== Tyrosine-protein phosphatase-like protein OCA2 (OCA2), Saccharomyces cerevisiae ==

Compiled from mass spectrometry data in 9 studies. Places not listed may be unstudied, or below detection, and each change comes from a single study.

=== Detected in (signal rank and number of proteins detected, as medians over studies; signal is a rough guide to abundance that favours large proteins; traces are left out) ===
- cultured cells	#2600 of 4400 (8 studies, middle half 2400 to 2900)

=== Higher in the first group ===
- desiccated and rehydrated soluble fraction vs total lysate [clarified lysate of Saccharomyces cerevisiae BY4742 cells from log-phase culture]: 1.6× (n=3)

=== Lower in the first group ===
- 46 °C for 10 min vs 25 °C [soluble fraction of Saccharomyces cerevisiae cultures]: quantified only in 25 °C (n=3)
- 46 °C for 30 min vs 25 °C [soluble fraction of Saccharomyces cerevisiae cultures]: quantified only in 25 °C (n=3)